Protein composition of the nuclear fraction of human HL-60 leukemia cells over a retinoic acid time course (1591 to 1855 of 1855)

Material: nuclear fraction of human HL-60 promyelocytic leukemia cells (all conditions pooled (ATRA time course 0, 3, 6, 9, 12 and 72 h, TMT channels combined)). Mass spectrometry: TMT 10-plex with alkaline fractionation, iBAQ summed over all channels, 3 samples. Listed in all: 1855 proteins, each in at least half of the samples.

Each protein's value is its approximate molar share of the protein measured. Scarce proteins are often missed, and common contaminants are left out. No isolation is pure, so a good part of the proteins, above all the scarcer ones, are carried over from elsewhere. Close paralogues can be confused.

1591. TSG101 [7.1 ppm, annotated in: cytoplasm and early endosome membrane]
1592. BCL11A [7.1 ppm, annotated in: cytoplasm and nucleus]
1593. PRDM15 [7.1 ppm, annotated in: nucleus]
1594. DDX46 [7.1 ppm, annotated in: nucleus and cajal body]
1595. NOL8 [7 ppm, annotated in: nucleus and nucleolus]
1596. CENPF [7 ppm, annotated in: cytoplasm and perinuclear region]
1597. CHEK2 [7 ppm, annotated in: nucleus and pml body]
1598. RBM27 [7 ppm, seen in 2 of 3, annotated in: cytoplasm and nucleus]
1599. EMC1 [6.9 ppm, annotated in: endoplasmic reticulum]
1600. ATF7 [6.9 ppm, seen in 2 of 3, annotated in: nucleus and nucleoplasm]
1601. PCF11 [6.9 ppm, annotated in: nucleus]
1602. DNAJC10 [6.9 ppm, seen in 2 of 3, annotated in: endoplasmic reticulum]
1603. JUNB [6.8 ppm, annotated in: nucleus]
1604. MTSS2 [6.8 ppm, annotated in: cytoplasm and cell projection]
1605. COLGALT1 [6.8 ppm, annotated in: endoplasmic reticulum]
1606. SUN1 [6.8 ppm, annotated in: nucleus]
1607. TRIM24 [6.8 ppm, annotated in: nucleus and cytoplasm]
1608. SEC24C [6.7 ppm, annotated in: cytoplasmic vesicle and copii-coated vesicle membrane]
1609. TES [6.7 ppm, annotated in: cytoplasm and cell junction]
1610. PTPN2 [6.7 ppm, annotated in: endoplasmic reticulum and nucleus]
1611. CIAPIN1 [6.6 ppm, annotated in: cytoplasm and nucleus]
1612. ABCF2 [6.6 ppm, seen in 2 of 3]
1613. ZZZ3 [6.6 ppm, annotated in: nucleus]
1614. U2SURP [6.6 ppm, annotated in: nucleus]
1615. CDC27 [6.6 ppm, annotated in: nucleus and cytoplasm]
1616. CUL5 [6.5 ppm, annotated in: nucleus]
1617. CUL4B [6.5 ppm, annotated in: cytoplasm and nucleus]
1618. DLST [6.4 ppm, seen in 2 of 3, annotated in: mitochondrion and nucleus]
1619. BRPF1 [6.4 ppm, annotated in: nucleus and chromosome]
1620. SRRM2 [6.4 ppm, annotated in: nucleus]
1621. MLH1 [6.4 ppm, annotated in: nucleus and chromosome]
1622. USP5 [6.4 ppm, annotated in: cytoplasm and stress granule]
1623. PSMC1 [6.4 ppm, annotated in: cytoplasm and nucleus]
1624. KAT8 [6.4 ppm, annotated in: nucleus and chromosome]
1625. ARID1B [6.4 ppm, annotated in: nucleus]
1626. PHF3 [6.3 ppm]
1627. AP1M1 [6.2 ppm, seen in 2 of 3, annotated in: Golgi and cytoplasmic vesicle]
1628. RALGAPA2 [6.2 ppm, annotated in: cytoplasm]
1629. ZMYM4 [6.2 ppm]
1630. WDR48 [6.2 ppm, annotated in: nucleus and cytoplasm]
1631. ZC3H18 [6.2 ppm, seen in 2 of 3, annotated in: nucleus]
1632. CTDP1 [6.1 ppm, annotated in: nucleus and cytoplasm]
1633. ARHGAP45 [6.1 ppm, annotated in: cytoplasm and cell projection]
1634. MAP6 [6.1 ppm, annotated in: cytoplasm and cytoskeleton]
1635. GNAS [6.1 ppm, annotated in: cell membrane and apical cell membrane]
1636. RAP1GDS1 [6.1 ppm, annotated in: cytoplasm and cytosol]
1637. CCAR2 [6.1 ppm, annotated in: nucleus and cytoplasm]
1638. RAB44 [6.1 ppm, annotated in: cell membrane]
1639. STIM1 [6 ppm, annotated in: cell membrane and endoplasmic reticulum]
1640. GLE1 [6 ppm, annotated in: nucleus and cytoplasm]
1641. TAF6L [6 ppm, annotated in: nucleus]
1642. IGF2BP3 [6 ppm, seen in 2 of 3, annotated in: nucleus and cytoplasm]
1643. RNMT [6 ppm, annotated in: nucleus]
1644. TRERF1 [6 ppm, annotated in: nucleus]
1645. TTF2 [5.9 ppm, annotated in: cytoplasm and nucleus]
1646. UBA6 [5.9 ppm]
1647. DNAJA3 [5.9 ppm, annotated in: mitochondrion and cytoplasm]
1648. KIF5B/KIF5C/KIF5A [5.8 ppm, annotated in: cytoplasm and cytoskeleton]
1649. TDP1 [5.8 ppm, annotated in: nucleus and cytoplasm]
1650. TRAP1 [5.8 ppm, annotated in: mitochondrion]
1651. RBM15 [5.8 ppm, annotated in: nucleus and nucleoplasm]
1652. HMGXB4 [5.7 ppm, seen in 2 of 3, annotated in: nucleus]
1653. LIG1 [5.6 ppm, annotated in: nucleus]
1654. TNPO1 [5.6 ppm, seen in 2 of 3, annotated in: cytoplasm and nucleus]
1655. ABCB4/ABCB1 [5.6 ppm, seen in 2 of 3, annotated in: cell membrane and apical cell membrane]
1656. SMC5 [5.6 ppm, annotated in: nucleus and chromosome]
1657. TARS2 [5.6 ppm, annotated in: mitochondrion]
1658. PBX2 [5.6 ppm, seen in 2 of 3, annotated in: nucleus]
1659. SETD1A [5.6 ppm, annotated in: nucleus and chromosome]
1660. GMPS [5.6 ppm, annotated in: cytoplasm and cytosol]
1661. NCAPG [5.5 ppm, annotated in: nucleus and cytoplasm]
1662. PSMD11 [5.5 ppm, annotated in: nucleus and cytoplasm]
1663. SLC35B2 [5.5 ppm, seen in 2 of 3, annotated in: Golgi]
1664. CAPRIN1 [5.5 ppm, seen in 2 of 3, annotated in: cytoplasm and cytoplasmic ribonucleoprotein granule]
1665. WDHD1 [5.4 ppm, annotated in: nucleus and nucleoplasm]
1666. SETDB1 [5.4 ppm, annotated in: nucleus and cytoplasm]
1667. SRCAP [5.4 ppm, annotated in: nucleus]
1668. ABI3 [5.4 ppm, seen in 2 of 3, annotated in: cytoplasm]
1669. CHD1 [5.4 ppm, annotated in: nucleus and cytoplasm]
1670. TEX10 [5.4 ppm, annotated in: nucleus and nucleoplasm]
1671. COPB2 [5.3 ppm, seen in 2 of 3, annotated in: cytoplasm and cytosol]
1672. ERCC6L [5.3 ppm, annotated in: chromosome and centromere]
1673. ZNF638 [5.3 ppm, annotated in: nucleus]
1674. MACF1 [5.3 ppm, annotated in: cytoplasm and cytoskeleton]
1675. SCAI [5.3 ppm, seen in 2 of 3, annotated in: membrane and nucleus]
1676. NSFL1C [5.3 ppm, annotated in: nucleus and Golgi]
1677. ZNF280D [5.3 ppm, annotated in: nucleus]
1678. UTP20 [5.3 ppm, annotated in: nucleus and nucleolus]
1679. RALGAPB [5.2 ppm]
1680. DEF6 [5.2 ppm, annotated in: cytoplasm and cell membrane]
1681. AQR [5.2 ppm, annotated in: nucleus and nucleoplasm]
1682. TMOD3 [5.2 ppm, annotated in: cytoplasm and cytoskeleton]
1683. VWF [5.2 ppm, annotated in: secreted and extracellular space]
1684. ZNF516 [5.1 ppm, annotated in: nucleus]
1685. ACTN1 [5.1 ppm, annotated in: cytoplasm and cytoskeleton]
1686. PPP1R21 [5 ppm, annotated in: early endosome]
1687. NUP188 [5 ppm, annotated in: nucleus and nuclear pore complex]
1688. CAPG [5 ppm, seen in 2 of 3, annotated in: nucleus and cytoplasm]
1689. VPS35 [5 ppm, annotated in: cytoplasm and membrane]
1690. THAP12 [5 ppm]
1691. INO80 [5 ppm, annotated in: cytoplasm and nucleus]
1692. MAP4K5 [5 ppm, annotated in: cytoplasm]
1693. CSDE1 [5 ppm, annotated in: cytoplasm and stress granule]
1694. KNOP1 [4.9 ppm, seen in 2 of 3, annotated in: nucleus and nucleolus]
1695. STAG1 [4.9 ppm, annotated in: nucleus and chromosome]
1696. PRR12 [4.9 ppm, annotated in: nucleus and postsynaptic density]
1697. TRRAP [4.9 ppm, annotated in: nucleus]
1698. SDAD1 [4.9 ppm, annotated in: nucleus and nucleolus]
1699. MDN1 [4.9 ppm, annotated in: nucleus and nucleolus]
1700. TUBGCP3 [4.9 ppm, annotated in: cytoplasm and cytoskeleton]
1701. PTGES2 [4.8 ppm, seen in 2 of 3, annotated in: Golgi and cytoplasm]
1702. STXBP2 [4.8 ppm]
1703. SPECC1 [4.8 ppm, seen in 2 of 3, annotated in: nucleus and membrane]
1704. PIK3R1 [4.7 ppm]
1705. ABCF3 [4.7 ppm]
1706. INTS7 [4.7 ppm, annotated in: nucleus and chromosome]
1707. ZFR [4.7 ppm, annotated in: nucleus and cytoplasm]
1708. PSMC2 [4.6 ppm, seen in 2 of 3, annotated in: cytoplasm]
1709. CRNKL1 [4.6 ppm, annotated in: nucleus]
1710. ARPC1A [4.6 ppm, seen in 2 of 3, annotated in: cytoplasm and cytoskeleton]
1711. CWC22 [4.5 ppm, annotated in: nucleus]
1712. ROCK2 [4.5 ppm, annotated in: cytoplasm and cell membrane]
1713. ORC5 [4.5 ppm, seen in 2 of 3, annotated in: nucleus and chromosome]
1714. RBM10 [4.5 ppm, annotated in: nucleus]
1715. TRMT10C [4.5 ppm, annotated in: mitochondrion]
1716. SUGT1 [4.4 ppm, seen in 2 of 3, annotated in: cytoplasm and nucleus]
1717. SPTY2D1 [4.4 ppm, annotated in: nucleus and nucleolus]
1718. BTK [4.4 ppm, annotated in: cytoplasm and cell membrane]
1719. PRP4K [4.4 ppm, annotated in: nucleus and chromosome]
1720. ABCF1 [4.4 ppm, annotated in: cytoplasm and nucleus]
1721. NOP9 [4.4 ppm, seen in 2 of 3]
1722. FANCD2 [4.4 ppm, annotated in: nucleus]
1723. INTS6 [4.4 ppm, annotated in: nucleus and chromosome]
1724. CHMP4B [4.3 ppm, seen in 2 of 3, annotated in: cytoplasm and cytosol]
1725. PIK3AP1 [4.3 ppm, annotated in: cytoplasm and cell membrane]
1726. PHC3/PHC2 [4.3 ppm, annotated in: nucleus]
1727. TACC3 [4.2 ppm, seen in 2 of 3, annotated in: cytoplasm and cytoskeleton]
1728. CCDC43 [4.2 ppm, seen in 2 of 3]
1729. TBRG4 [4.2 ppm, annotated in: mitochondrion]
1730. PTPN11 [4.2 ppm, annotated in: cytoplasm and nucleus]
1731. BEND3 [4.1 ppm, annotated in: nucleus and nucleolus]
1732. KDM6A [4.1 ppm, seen in 2 of 3, annotated in: nucleus]
1733. DDX55 [4.1 ppm, annotated in: nucleus and nucleoplasm]
1734. ZNF316 [4 ppm, seen in 2 of 3, annotated in: nucleus]
1735. ATXN2 [4 ppm, seen in 2 of 3]
1736. SAFB2 [4 ppm, annotated in: cytoplasm and nucleus]
1737. INTS10 [4 ppm, annotated in: nucleus]
1738. CDKN2AIP [4 ppm, annotated in: nucleus and nucleoplasm]
1739. DHX38 [4 ppm, annotated in: nucleus]
1740. STRBP [4 ppm, seen in 2 of 3, annotated in: cytoplasm]
1741. GOLGA2 [4 ppm, annotated in: Golgi and endoplasmic reticulum]
1742. ZBTB40 [3.9 ppm, annotated in: nucleus]
1743. SLFN11/SLFN5 [3.9 ppm, annotated in: nucleus and chromosome]
1744. ORC1 [3.9 ppm, seen in 2 of 3, annotated in: nucleus]
1745. ARHGEF6 [3.9 ppm, annotated in: cell projection and lamellipodium]
1746. DIP2B [3.8 ppm, annotated in: cell projection and dendrite]
1747. PSMD2 [3.8 ppm]
1748. CARS1 [3.8 ppm, annotated in: cytoplasm]
1749. DDX42 [3.8 ppm, annotated in: cytoplasm and nucleus]
1750. EDC4 [3.7 ppm, seen in 2 of 3, annotated in: cytoplasm and p-body]
1751. SCML2 [3.7 ppm, annotated in: nucleus]
1752. KMT2A [3.7 ppm, annotated in: nucleus]
1753. ARID4A [3.7 ppm, annotated in: nucleus]
1754. UFL1 [3.6 ppm, annotated in: endoplasmic reticulum and cytoplasm]
1755. UBE4A [3.6 ppm, seen in 2 of 3, annotated in: cytoplasm]
1756. EP300 [3.6 ppm, annotated in: cytoplasm and nucleus]
1757. VPS11 [3.6 ppm, annotated in: endosome and late endosome membrane]
1758. PIGS [3.5 ppm, annotated in: endoplasmic reticulum]
1759. MAP7D3 [3.5 ppm, seen in 2 of 3, annotated in: cytoplasm and cytoskeleton]
1760. MTPAP [3.5 ppm, annotated in: cytoplasm and mitochondrion]
1761. TONSL [3.5 ppm, annotated in: nucleus and chromosome]
1762. TAF1/TAF1L [3.5 ppm, annotated in: nucleus]
1763. PPIL4 [3.4 ppm, seen in 2 of 3, annotated in: nucleus]
1764. PACS1 [3.4 ppm, annotated in: Golgi]
1765. ADAM10 [3.4 ppm, annotated in: cell membrane and Golgi]
1766. KAT6A [3.4 ppm, annotated in: nucleus and nucleolus]
1767. EXOC2 [3.4 ppm, seen in 2 of 3, annotated in: midbody and midbody ring]
1768. BRD9 [3.4 ppm, seen in 2 of 3, annotated in: nucleus]
1769. DPP7 [3.4 ppm, seen in 2 of 3, annotated in: lysosome and cytoplasmic vesicle]
1770. VPS52 [3.3 ppm, annotated in: Golgi and endosome membrane]
1771. KIF20A [3.3 ppm, annotated in: Golgi and cytoplasm]
1772. ACO2 [3.3 ppm, annotated in: mitochondrion]
1773. BLM [3.3 ppm, annotated in: nucleus]
1774. GRAMD4 [3.2 ppm, seen in 2 of 3, annotated in: mitochondrion and endoplasmic reticulum]
1775. PRRC2C [3.2 ppm, annotated in: cytoplasm and stress granule]
1776. MSL2 [3.2 ppm, seen in 2 of 3, annotated in: nucleus and chromosome]
1777. RNF169 [3.2 ppm, annotated in: chromosome and nucleus]
1778. ATM [3.2 ppm, annotated in: nucleus and cytoplasmic vesicle]
1779. AP3B1 [3.2 ppm, seen in 2 of 3, annotated in: cytoplasmic vesicle and clathrin-coated vesicle membrane]
1780. PCM1 [3.2 ppm, annotated in: cytoplasm and cytoskeleton]
1781. CIZ1 [3.1 ppm, seen in 2 of 3, annotated in: nucleus]
1782. ZC3H13 [3.1 ppm, annotated in: nucleus and nucleoplasm]
1783. DBR1 [3.1 ppm, seen in 2 of 3, annotated in: nucleus]
1784. PLEC [3 ppm, annotated in: cytoplasm and cytoskeleton]
1785. CNOT1 [3 ppm, annotated in: cytoplasm and p-body]
1786. MSH3 [3 ppm, seen in 2 of 3]
1787. UGGT1 [3 ppm, seen in 2 of 3, annotated in: endoplasmic reticulum]
1788. ERCC4 [3 ppm, annotated in: nucleus and chromosome]
1789. TCF20 [2.9 ppm, annotated in: nucleus]
1790. RPS6KA4 [2.9 ppm, annotated in: nucleus]
1791. KANSL3 [2.9 ppm, annotated in: nucleus and mitochondrion]
1792. PRRC2A [2.9 ppm, annotated in: cytoplasm and nucleus]
1793. ABCD1 [2.9 ppm, annotated in: peroxisome and mitochondrion]
1794. USO1 [2.9 ppm, annotated in: cytoplasm and cytosol]
1795. POP1 [2.8 ppm, seen in 2 of 3, annotated in: nucleus and nucleolus]
1796. CPSF1 [2.8 ppm, annotated in: nucleus and nucleoplasm]
1797. KTN1 [2.8 ppm, annotated in: endoplasmic reticulum]
1798. CEP170 [2.8 ppm, annotated in: cytoplasm and cytoskeleton]
1799. ABCB10 [2.7 ppm, seen in 2 of 3, annotated in: mitochondrion]
1800. ATAD2B [2.7 ppm, annotated in: nucleus]
1801. GOLGA3 [2.6 ppm, seen in 2 of 3, annotated in: cytoplasm and Golgi]
1802. MYO1F/MYO1E [2.6 ppm]
1803. CABIN1 [2.6 ppm, annotated in: nucleus]
1804. DIDO1 [2.6 ppm, annotated in: cytoplasm and nucleus]
1805. RBM12B [2.5 ppm]
1806. LUZP1 [2.5 ppm, annotated in: cytoplasm and cytoskeleton]
1807. NFATC1/NFATC4 [2.4 ppm, seen in 2 of 3, annotated in: cytoplasm and nucleus]
1808. SYMPK [2.3 ppm, seen in 2 of 3, annotated in: cytoplasm and cytoskeleton]
1809. ZNF646 [2.3 ppm, annotated in: nucleus]
1810. ATP2B4/ATP2B1 [2.3 ppm, annotated in: cell membrane and cell projection]
1811. ATP6V1A [2.3 ppm, seen in 2 of 3, annotated in: cytoplasm and cytosol]
1812. DNAJC2 [2.3 ppm, seen in 2 of 3, annotated in: nucleus and cytoplasm]
1813. HSPA4 [2.3 ppm, seen in 2 of 3, annotated in: cytoplasm]
1814. CLASP1 [2.3 ppm, annotated in: cytoplasm and cytoskeleton]
1815. COPA [2.2 ppm, annotated in: cytoplasm and Golgi]
1816. TFIP11 [2.2 ppm, annotated in: cytoplasm and nucleus]
1817. DCTN1 [2.1 ppm, annotated in: cytoplasm and cytoskeleton]
1818. APPL1 [2.1 ppm, annotated in: early endosome membrane and nucleus]
1819. IARS2 [2.1 ppm, seen in 2 of 3, annotated in: mitochondrion]
1820. POLE [2 ppm, annotated in: nucleus]
1821. KIF20B [2 ppm, annotated in: nucleus and cytoplasm]
1822. DHX37 [2 ppm, seen in 2 of 3, annotated in: nucleus and nucleolus]
1823. ZNF451 [2 ppm, seen in 2 of 3, annotated in: nucleus and pml body]
1824. MIA2/CTAGE9 [2 ppm, annotated in: endoplasmic reticulum]
1825. EPB41L3 [1.9 ppm, seen in 2 of 3, annotated in: cytoplasm and cytoskeleton]
1826. TAOK1 [1.9 ppm, annotated in: cytoplasm]
1827. AFG2A [1.9 ppm, seen in 2 of 3, annotated in: cytoplasm and mitochondrion]
1828. ANAPC1 [1.8 ppm]
1829. DENND3 [1.7 ppm, seen in 2 of 3, annotated in: cytoplasm]
1830. VCL [1.7 ppm, seen in 2 of 3, annotated in: cell membrane and cell junction]
1831. OPA1 [1.7 ppm, seen in 2 of 3, annotated in: mitochondrion]
1832. UBN1 [1.7 ppm, seen in 2 of 3, annotated in: nucleus and nucleoplasm]
1833. UPF2 [1.7 ppm, annotated in: cytoplasm and perinuclear region]
1834. ODF2 [1.6 ppm, seen in 2 of 3, annotated in: cytoplasm and cytoskeleton]
1835. KMT2B [1.6 ppm, annotated in: nucleus]
1836. EIF4G2 [1.6 ppm, seen in 2 of 3]
1837. MGA [1.5 ppm, annotated in: nucleus]
1838. APOBR [1.5 ppm, seen in 2 of 3, annotated in: cell membrane]
1839. MYH11 [1.5 ppm, annotated in: melanosome]
1840. NCOR1 [1.5 ppm, annotated in: nucleus]
1841. ATAD5 [1.5 ppm, annotated in: nucleus]
1842. GEMIN5 [1.5 ppm, seen in 2 of 3, annotated in: nucleus and nucleoplasm]
1843. AKNA [1.5 ppm, seen in 2 of 3, annotated in: cytoplasm and cytoskeleton]
1844. CHD3 [1.4 ppm, annotated in: nucleus and pml body]
1845. USP1 [1.4 ppm, seen in 2 of 3, annotated in: nucleus]
1846. BTAF1 [1.3 ppm, annotated in: nucleus]
1847. MYH14 [1.2 ppm, seen in 2 of 3]
1848. PCNT [1.2 ppm, annotated in: cytoplasm and cytoskeleton]
1849. MED14 [1.2 ppm, seen in 2 of 3, annotated in: nucleus]
1850. WDR59 [1.2 ppm, seen in 2 of 3, annotated in: lysosome]
1851. ZNF407 [0.99 ppm, seen in 2 of 3, annotated in: nucleus]
1852. ZNF292 [0.97 ppm, seen in 2 of 3, annotated in: nucleus]
1853. CHD7 [0.9 ppm, seen in 2 of 3, annotated in: nucleus and nucleolus]
1854. TUBGCP6 [0.89 ppm, seen in 2 of 3, annotated in: cytoplasm and cytoskeleton]
1855. KMT2D [0.47 ppm, seen in 2 of 3, annotated in: nucleus]